## Trypanosoma cruzi Tc00.1047053510187.210 (Choline transporter-like protein)

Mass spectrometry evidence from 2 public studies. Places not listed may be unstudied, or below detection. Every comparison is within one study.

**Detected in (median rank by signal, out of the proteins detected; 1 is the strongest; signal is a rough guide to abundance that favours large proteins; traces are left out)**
* epimastigotes  no. 750 of 7500 (1 study)
* amastigotes  no. 1000 of 4700 (1 study)
* trypomastigotes  no. 1200 of 3400 (1 study)
* cultured cells  no. 1200 of 1900 (1 study)

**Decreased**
* Trypanosoma cruzi CL Brener parasites | amastigote vs epimastigote stage | 1.6x (n=8)